TGGT1_258462, Transmembrane protein in Toxoplasma gondii

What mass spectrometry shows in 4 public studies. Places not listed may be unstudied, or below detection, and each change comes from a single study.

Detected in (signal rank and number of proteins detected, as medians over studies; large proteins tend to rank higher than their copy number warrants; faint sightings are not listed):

cultured cells [rank 1200 of 2600 (1 study)]
tachyzoites [rank 2200 of 5300 (1 study)]

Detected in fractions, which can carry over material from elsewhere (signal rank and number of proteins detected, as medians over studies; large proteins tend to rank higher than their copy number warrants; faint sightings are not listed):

tachyzoites, ectosomes [rank 33 of 230 (1 study)]

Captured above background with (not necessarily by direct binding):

anti-HA pull-downs from human foreskin fibroblasts infected with Toxoplasma gondii RH strain; HCE1-HA pull-down vs untagged RH control pull-down: quantified only in HCE1-HA (n=2)